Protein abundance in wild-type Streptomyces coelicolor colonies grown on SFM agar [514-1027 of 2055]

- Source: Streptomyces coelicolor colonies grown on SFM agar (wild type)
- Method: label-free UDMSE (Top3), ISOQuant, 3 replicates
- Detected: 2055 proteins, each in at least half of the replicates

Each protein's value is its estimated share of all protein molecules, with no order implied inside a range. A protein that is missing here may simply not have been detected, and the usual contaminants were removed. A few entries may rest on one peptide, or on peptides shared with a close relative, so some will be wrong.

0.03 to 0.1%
Gene or accession	Description
ackA	Acetate kinase
alc	Probable allantoicase
apeB	Probable M18 family aminopeptidase 2
apt	Adenine phosphoribosyltransferase
argH	Argininosuccinate lyase
aroB	3-dehydroquinate synthase
bldN	ECF RNA polymerase sigma factor BldN
clpX	ATP-dependent Clp protease ATP-binding subunit ClpX
cobT	Nicotinate-nucleotide--dimethylbenzimidazole phosphoribosyltransferase
cutR	Transcriptional regulatory protein CutR
dnaJ2	Chaperone protein DnaJ 2
dxr	1-deoxy-D-xylulose 5-phosphate reductoisomerase
dxs2	1-deoxy-D-xylulose-5-phosphate synthase 2
fmt	Methionyl-tRNA formyltransferase
fumC	Fumarate hydratase class II
glkA	Glucokinase
glmU	Bifunctional protein GlmU
glnR	Transcriptional regulatory protein GlnR
glpF	Probable glycerol uptake facilitator protein
hisD	Histidinol dehydrogenase
hisS	Histidine--tRNA ligase
leuS	Leucine--tRNA ligase
lgt1	Phosphatidylglycerol--prolipoprotein diacylglyceryl transferase 1
mshC	L-cysteine:1D-myo-inositol 2-amino-2-deoxy-alpha-D-glucopyranoside ligase
mshD	Mycothiol acetyltransferase
nadE	NH(3)-dependent NAD(+) synthetase
nadK2	NAD kinase 2
nrdJ	Vitamin B12-dependent ribonucleotide reductase
nuoF	NADH-quinone oxidoreductase subunit F
nuoI1	NADH-quinone oxidoreductase subunit I 1
pdxS	Pyridoxal 5'-phosphate synthase subunit PdxS
pfkA2	ATP-dependent 6-phosphofructokinase 2
pgl	6-phosphogluconolactonase
pglY	ATPase PglY
prfB	Peptide chain release factor 2
priA	Phosphoribosyl isomerase A
ptsH	Phosphocarrier protein HPr
ptsI	Phosphoenolpyruvate-protein phosphotransferase
purC	Phosphoribosylaminoimidazole-succinocarboxamide synthase
qcrB	Cytochrome bc1 complex cytochrome b subunit
recA	Protein RecA
rpmD	Large ribosomal subunit protein uL30
rpsR1	Small ribosomal subunit protein bS18A
SCO0204	LuxR family two-component response regulator
SCO0256	diacetyl reductase [(S)-acetoin forming]
SCO0378	Conserved secreted protein
SCO0398	Glycosyl transferase
SCO0462	2-dehydropantoate 2-reductase
SCO0546	
SCO0563	WGR domain-containing protein
SCO0585	
SCO0586	
SCO0588	
SCO0654	Coenzyme Q-binding protein COQ10 START domain-containing protein
SCO0731	cysteine-S-conjugate beta-lyase
SCO0740	Hydrolase
SCO0850	Membrane protein
SCO0852	Aldolase
SCO0999	
SCO1020	TerD domain-containing protein
SCO1074	Peptidase
SCO1116	Secreted protein
SCO1153	Acyl-CoA thioesterase 2
SCO1172	N-acetylmuramoyl-L-alanine amidase
SCO1213	
SCO1337	Oxidoreductase
SCO1340	DinB family protein
SCO1346	
SCO1432	Membrane protein
SCO1453	Luciferase-like domain-containing protein
SCO1517	Secreted protein
SCO1521	Probable transcriptional regulatory protein SCO1521
SCO1545	Acetyltransferase
SCO1553	uroporphyrinogen-III C-methyltransferase
SCO1622	5'-3' exonuclease
SCO1623	FAD-binding FR-type domain-containing protein
SCO1636	WYL domain-containing protein
SCO1654	Two-component response regulator
SCO1676	Peptidase
SCO1767	DNA hydrolase
SCO1772	Partitioning or sporulation protein
SCO1775	Nudix hydrolase domain-containing protein
SCO1798	ABC transporter ATP-binding subunit
SCO1806	ABC transporter ATP-binding protein
SCO1809	Histidine phosphatase family protein
SCO1816	TldD/PmbA family protein
SCO1817	Metalloprotease TldD/E C-terminal domain-containing protein
SCO1870	DUF1349 domain-containing protein
SCO1906	Secreted protein
SCO1938	Glucose-6-phosphate dehydrogenase assembly protein OpcA
SCO1952	Nucleotide-binding protein SCO1952
SCO2013	Transcriptional regulatory protein PdtaR
SCO2018	Aminopeptidase N
SCO2026	
SCO2062	NYN domain-containing protein
SCO2068	Secreted alkaline phosphatase
SCO2093	carbonic anhydrase
SCO2116	N-acetylmuramoyl-L-alanine amidase
SCO2138	Uncharacterized protein
SCO2158	Kinase
SCO2168	PspA/IM30 family protein
SCO2217	Secreted protein
SCO2225	Isomerase
SCO2262	Oxidoreductase
SCO2287	Oxidoreductase
SCO2369	Alkyl hydroperoxide reductase E
SCO2387	
SCO2390	
SCO2522	Uncharacterized protein
SCO2523	CobQ/CobB/MinD/ParA nucleotide binding domain-containing protein
SCO2548	Hit-family protein
SCO2637	Serine protease (Putative secreted protein)
SCO2754	Xylose isomerase-like TIM barrel domain-containing protein
SCO2769	Acetolactate synthase
SCO2774	
SCO2887	Membrane protein
SCO2901	thioredoxin-dependent peroxiredoxin
SCO3024	Transport protein
SCO3026	Bifunctional glucose-6-phosphate/mannose-6-phosphate isomerase C-terminal domain-containing protein
SCO3077	Cystathionine beta-synthase
SCO3086	Lipoprotein
SCO3091	Cyclopropane-fatty-acyl-phospholipid synthase
SCO3109	
SCO3182	
SCO3184	Penicillin acylase
SCO3193	P1 family peptidase
SCO3296	Oxidoreductase
SCO3324	DUF5667 domain-containing protein
SCO3326	Epimerase
SCO3337	
SCO3463	Phosphorylase
SCO3481	Glycosyl hydrolase
SCO3487	Hydrolase
SCO3540	
SCO3542	
SCO3575	Endoribonuclease L-PSP/chorismate mutase-like domain-containing protein
SCO3581	GatB/YqeY domain-containing protein
SCO3610	Peptide hydrolase
SCO3617	DUF5063 domain-containing protein
SCO3623	Transcriptional regulator
SCO3721	carbonic anhydrase
SCO3816	
SCO3823	Quinone oxidoreductase
SCO3824	ABC-type xenobiotic transporter
SCO3829	
SCO3844	Secreted protein
SCO3884	
SCO3887	Partitioning or sporulation protein
SCO3904	Peptidoglycan bridge formation glycyltransferase FemX
SCO3960	Hydrolase
SCO4141	
SCO4152	Secreted 5'-nucleotidase
SCO4230	Sensory transduction protein RegX3
SCO4251	Secreted protein
SCO4294	MoaD/ThiS family protein
SCO4394	
SCO4421	TetR-family transcriptional regulatory protein
SCO4545	Transposase (putative) YhgA-like domain-containing protein
SCO4566	
SCO4575	
SCO4593	NAD(P)-binding domain-containing protein
SCO4768	Two-component regulator
SCO4855	
SCO4880	N-acylneuraminate cytidylyltransferase
SCO4886	Sugar ABC transporter ATP-binding protein
SCO4908	RNA polymerase sigma factor
SCO4919	Oxidoreductase
SCO4948	
SCO4961	MarR-family transcriptional regulator
SCO5015	Secreted protein
SCO5022	Lipoprotein
SCO5024	Oxidoreductase
SCO5029	Secreted protein
SCO5059	
SCO5072	Hydroxylacyl-CoA dehydrogenase
SCO5100	GntR-family regulatory protein
SCO5170	TetR-family transcriptional regulator
SCO5283	Two-component system response regulator
SCO5303	Membrane protein
SCO5317	Putative polyketide beta-ketoacyl synthase 2
SCO5395	ABC transporter ATP-binding subunit
SCO5479	Oligopeptide ABC transporter ATP-binding protein
SCO5480	Oligopeptide ABC transporter ATP-binding protein
SCO5492	Oxidoreductase
SCO5500	Membrane protein
SCO5513	
SCO5537	
SCO5546	Fumarylacetoacetate hydrolase family protein
SCO5552	Regulator
SCO5657	Aldehyde dehydrogenase
SCO5756	Ferritin/DPS domain-containing protein
SCO5783	RCK C-terminal domain-containing protein
SCO5798	Secreted protein
SCO5817	DNA hydrolase with mutT domain
SCO5819	Sporulation transcription factor, WhiH
SCO5864	DUF4193 domain-containing protein
SCO5971	Luciferase-like domain-containing protein
SCO5975	
SCO6059	Indole-3-glycerol phosphate synthase
SCO6061	peptide-methionine (R)-S-oxide reductase
SCO6065	Secreted substrate-binding protein
SCO6078	Malto-oligosyltrehalose trehalohydrolase
SCO6092	DUF1697 domain-containing protein
SCO6199	Secreted esterase
SCO6218	Phosphatase
SCO6278	Integral membrane transport protein
SCO6324	Hydrolase
SCO6411	Hydrolase
SCO6440	Putative (5-formylfuran-3-yl)methyl phosphate synthase
SCO6446	N-acetyltransferase domain-containing protein
SCO6493	VOC domain-containing protein
SCO6540	Putative pterin-4-alpha-carbinolamine dehydratase
SCO6593	Methyl-accepting transducer domain-containing protein
SCO6606	SAM-dependent methyltransferase
SCO6611	Pyridoxamine 5'-phosphate oxidase N-terminal domain-containing protein
SCO6631	Membrane protein
SCO6658	6-phosphogluconate dehydrogenase
SCO6963	Lipoprotein
SCO6975	Acetolactate synthase
SCO7028	Sugar-binding lipoprotein
SCO7269	DinB-like domain-containing protein
SCO7271	Ion channel subunit
SCO7286	Oxidoreducatse
SCO7293	AIM24 family protein
SCO7319	Oxidoreductase
SCO7399	Possible binding-protein-dependent transport lipoprotein
SCO7404	SAM-dependent methyltransferase
SCO7451	ABM domain-containing protein
SCO7452	O-methyltransferase
SCO7511	
SCO7523	Chaperone
SCO7700	2-methylisoborneol synthase
SCO7730	N-acetyltransferase domain-containing protein
sepF2	Cell division protein SepF 2
sodF1	Superoxide dismutase [Fe-Zn] 1
thiC	Phosphomethylpyrimidine synthase
trkA	Trk system potassium uptake protein TrkA
trpD1	Anthranilate phosphoribosyltransferase 1
trpS2	Tryptophan--tRNA ligase 2
ureC1	Urease subunit alpha 1
xylB	Xylulose kinase

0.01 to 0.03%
Id	Name
actII-2	Probable actinorhodin transporter
argG	Argininosuccinate synthase
cmk	Cytidylate kinase
coaD	Phosphopantetheine adenylyltransferase
csd	Probable cysteine desulfurase
cysA	Putative cystathionine gamma-lyase
dapB	4-hydroxy-tetrahydrodipicolinate reductase
dasR	HTH-type transcriptional repressor DasR
der	GTPase Der
era	GTPase Era
fbiA	Phosphoenolpyruvate transferase
gcvP	Glycine dehydrogenase (decarboxylating)
glgB1	1,4-alpha-glucan branching enzyme GlgB 1
glgE1	Alpha-1,4-glucan:maltose-1-phosphate maltosyltransferase 1
glyA	Serine hydroxymethyltransferase
hemB	Delta-aminolevulinic acid dehydratase
hisF	Imidazole glycerol phosphate synthase subunit HisF
idi	Isopentenyl-diphosphate Delta-isomerase
ilvD	Dihydroxy-acid dehydratase
lepA	Elongation factor 4
leuB	3-isopropylmalate dehydrogenase
leuD	3-isopropylmalate dehydratase small subunit
ligA1	DNA ligase 1
lipB	Octanoyltransferase
malR	HTH-type transcriptional regulator MalR
mshB	1D-myo-inositol 2-acetamido-2-deoxy-alpha-D-glucopyranoside deacetylase
murE	UDP-N-acetylmuramoyl-L-alanyl-D-glutamate--2,6-diaminopimelate ligase
murG	UDP-N-acetylglucosamine--N-acetylmuramyl-(pentapeptide) pyrophosphoryl-undecaprenol N-acetylglucosamine transferase
nuoH	NADH-quinone oxidoreductase subunit H
orn	Oligoribonuclease
pgi2	Glucose-6-phosphate isomerase 2
ppk	Polyphosphate kinase
proA	Gamma-glutamyl phosphate reductase
prs	Ribose-phosphate pyrophosphokinase
psd	Phosphatidylserine decarboxylase proenzyme
pta	Phosphate acetyltransferase
purL	Phosphoribosylformylglycinamidine synthase subunit PurL
purQ	Phosphoribosylformylglycinamidine synthase subunit PurQ
rbfA	Ribosome-binding factor A
rbpA	RNA polymerase-binding protein RbpA
rnc	Ribonuclease 3
rsmG	Ribosomal RNA small subunit methyltransferase G
SCO0203	Two-component sensor
SCO0216	
SCO0320	Zinc-binding dehydrogenase
SCO0387	Bi-domain oxidoreductase
SCO0392	Methyltransferase
SCO0400	Epimerase
SCO0498	L-lysine N6-monooxygenase MbtG
SCO0597	
SCO0648	
SCO0681	ferredoxin--NADP(+) reductase
SCO0714	Oxidoreductase
SCO0722	Beta-phosphoglucomutase
SCO0769	Oxidoreductase
SCO0775	Nitroreductase family deazaflavin-dependent oxidoreductase
SCO0780	Zinc-binding oxidoreductase
SCO0782	Putative ribose-phosphate pyrophosphokinase
SCO0881	Pirin family protein
SCO1054	Aminotransferase
SCO1087	Aldolase
SCO1141	YjbQ family protein
SCO1155	Roadblock/LAMTOR2 domain-containing protein
SCO1163	ER-bound oxygenase mpaB/mpaB'/Rubber oxygenase catalytic domain-containing protein
SCO1198	Acyl-CoA dehydrogenase
SCO1204	Aldehyde dehydrogenase
SCO1304	CoA-binding domain-containing protein
SCO1366	Transcription regulator PadR N-terminal domain-containing protein
SCO1410	GntR-family transcriptional regulator
SCO1423	Glycosyl transferase
SCO1425	AsnC-family transcriptional regulatory protein
SCO1510	Peptidyl-prolyl cis-trans isomerase
SCO1569	Oxidoreductase
SCO1591	3-hydroxyacyl-CoA dehydrogenase
SCO1612	Aldehyde dehydrogenase
SCO1627	
SCO1628	
SCO1651	tRNA (adenine(58)-N(1))-methyltransferase TrmI
SCO1655	Lipoprotein oligopeptide binding protein
SCO1657	Methionine synthase
SCO1666	Phosphatase
SCO1698	MaoC-like domain-containing protein
SCO1699	Transcriptional regulator
SCO1831	Oxidoreductase
SCO1871	2,5-dioxovalerate dehydrogenase
SCO1872	Glycerol operon regulatory protein
SCO1900	Integral membrane sugar transport protein
SCO1924	SUF system FeS cluster assembly SufBD core domain-containing protein
SCO1925	Fe-S cluster assembly protein SufB
SCO1964	Export associated protein
SCO1973	Methyltransferase domain-containing protein
SCO2005	Thioesterase domain-containing protein
SCO2088	
SCO2094	Regulatory protein
SCO2098	Methyltransferase
SCO2135	Secreted protein
SCO2182	GntR-family transcriptional regulator
SCO2183	
SCO2206	
SCO2314	Integral membrane protein
SCO2338	O-methyltransferase
SCO2356	Membrane protein
SCO2385	Pirin family protein
SCO2396	Organic hydroperoxide resistance protein
SCO2404	Sugar-binding receptor
SCO2478	Reductase
SCO2487	
SCO2494	Pyruvate, phosphate dikinase
SCO2561	Long-chain fatty-acid CoA ligase
SCO2616	Membrane protein
SCO2641	Resistance protein
SCO2668	VWFA domain-containing protein
SCO2696	2-hydroxyacid-family dehydrogenase
SCO2758	
SCO2771	Phosphatase SCO2771
SCO2794	LacI-family transcriptional regulatory protein
SCO2816	Luciferase-like domain-containing protein
SCO2837	Secreted protein
SCO2849	Luciferase-like domain-containing protein
SCO2884	biflaviolin synthase
SCO2917	Nicotinate phosphoribosyltransferase
SCO2978	Secreted protein
SCO3028	
SCO3041	AMP-dependent synthetase/ligase domain-containing protein
SCO3053	Secreted esterase
SCO3060	
SCO3137	
SCO3144	Two-component system response regulator
SCO3145	Secreted protein
SCO3153	
SCO3188	Purine nucleoside phosphorylase
SCO3298	Oxidoreductase
SCO3322	Membrane protein
SCO3342	Glycine-rich secreted protein
SCO3381	
SCO3405	
SCO3480	3,6-anhydro-alpha-L-galactonate cycloisomerase
SCO3565	Integral membrane transport protein
SCO3569	
SCO3656	DUF2617 family protein
SCO3658	Probable N-succinyldiaminopimelate aminotransferase DapC
SCO3667	Secreted solute-binding protein
SCO3677	Purine phosphoribosyltransferase
SCO3807	Hydrolase
SCO3815	
SCO3834	3-Hydroxyacyl-CoA dehydrogenase
SCO3848	Probable serine/threonine-protein kinase SCO3848
SCO3896	RNA nucleotidyltransferase
SCO3941	Serine/threonineprotein kinase
SCO3966	Secreted protein
SCO3999	Lipoprotein
SCO4077	
SCO4109	Oxidoreductase
SCO4118	TetR-family transcriptional regulator
SCO4136	Metal-sensitive transcriptional regulator
SCO4158	Uncharacterized HTH-type transcriptional regulator SCO4158
SCO4173	Uncharacterized protein
SCO4181	GCVT N-terminal domain-containing protein
SCO4190	GntR-family transcriptional regulator
SCO4232	RNA polymerase-binding transcription factor CarD
SCO4253	Phage tail sheath family protein
SCO4290	Possible trehalose-phosphate synthase
SCO4293	Threonine synthase
SCO4297	Oxidoreduxtase
SCO4303	Transcriptional regulator
SCO4321	DNA-binding protein
SCO4328	Lipoprotein
SCO4330	DUF3027 domain-containing protein
SCO4331	Molecular chaperone Hsp90
SCO4402	Uncharacterized protein
SCO4419	Pyridoxamine 5'-phosphate oxidase N-terminal domain-containing protein
SCO4439	serine-type D-Ala-D-Ala carboxypeptidase
SCO4470	Phosphoglycerate mutase
SCO4546	Lipoprotein
SCO4571	
SCO4595	Oxidoreductase
SCO4596	Two-component system response regulator
SCO4644	Putative adenosine/adenine deaminase
SCO4681	Short chain dehydrogenase
SCO4687	Uncharacterized protein
SCO4732	Membrane protein
SCO4759	Secreted protein
SCO4792	Two-component system DNA-binding response regulator
SCO4803	ATPase dynein-related AAA domain-containing protein
SCO4828	
SCO4878	Glycosyltransferase
SCO5040	protein-serine/threonine phosphatase
SCO5044	
SCO5071	Hydroxylacyl-CoA dehydrogenase
SCO5073	Oxidoreductase
SCO5080	
SCO5110	Lipoprotein
SCO5112	
SCO5122	Peptidase
SCO5135	
SCO5136	Aminotransferase
SCO5142	Secreted protein
SCO5145	DUF3117 domain-containing protein
SCO5166	RNA helicase
SCO5192	ABC1 atypical kinase-like domain-containing protein
SCO5195	TerD domain-containing protein
SCO5196	AIM24 family protein
SCO5200	Membrane protein
SCO5320	42.8 kDa protein in whiE locus
SCO5354	
SCO5355	
SCO5381	Corrinoid adenosyltransferase
SCO5420	Cholesterol esterase
SCO5486	Pyridoxal-phosphate-dependent aminotransferase
SCO5512	
SCO5520	L-glutamate gamma-semialdehyde dehydrogenase
SCO5539	
SCO5544	
SCO5566	ATP-dependent DNA helicase RecG
SCO5590	Uncharacterized protein
SCO5598	
SCO5711	Riboflavin biosynthesis protein
SCO5748	Circadian input-output histidine kinase CikA
SCO5751	Membrane protein
SCO5854	Thiosulfate sulfurtransferase
SCO5952	Membrane protein
SCO6003	DNA-binding protein
SCO6014	Cationic amino acid transporter
SCO6026	Fatty acid oxidation complex alpha-subunit
SCO6076	Dipeptidase
SCO6155	Pyruvate dehydrogenase
SCO6169	Regulatory protein
SCO6192	Winged helix DNA-binding domain-containing protein
SCO6197	Secreted protein
SCO6265	
SCO6407	Glutathione hydrolase proenzyme
SCO6408	
SCO6431	Peptide synthase
SCO6437	ATP-grasp domain-containing protein
SCO6457	Beta-galactosidase
SCO6466	Transferase
SCO6471	Citratelyase
SCO6474	Transcriptional regulator
SCO6487	Aminoacylase
SCO6497	
SCO6501	
SCO6513	Peptide chain release factor 1
SCO6549	Methyltransferase domain-containing protein
SCO6580	Xylose isomerase-like TIM barrel domain-containing protein
SCO6660	Glucose-6-phosphate dehydrogenase assembly protein OpcA
SCO6661	
SCO6706	Glutathione-dependent aldehyde dehydrogenase
SCO6731	Thiolase
SCO6736	Aminopeptidase N
SCO6766	Radical SAM core domain-containing protein
SCO6776	Metallo-beta-lactamase domain-containing protein
SCO6795	
SCO6828	Secreted protein
SCO6906	DUF4935 domain-containing protein
SCO7102	Uncharacterized protein
SCO7182	Branched amino acid transport system ATP-binding protein
SCO7250	N-acetylmuramoyl-L-alanine amidase
SCO7255	Chemotaxis protein
SCO7310	Regulatory protein
SCO7327	Circadian input-output histidine kinase CikA
SCO7360	YrdC-like domain-containing protein
SCO7412	Pyruvate dehydrogenase (Pyruvate oxidase)
SCO7455	Isochorismatase
SCO7617	SAM-dependent methyltransferase
SCO7655	Oxidoreductase
secF	Protein translocase subunit SecF
smpB	SsrA-binding protein
thrB	Homoserine kinase
topA	DNA topoisomerase 1
trpA	Tryptophan synthase alpha chain
tyrS	Tyrosine--tRNA ligase
ureB	Urease subunit beta
whiA	Probable cell division protein WhiA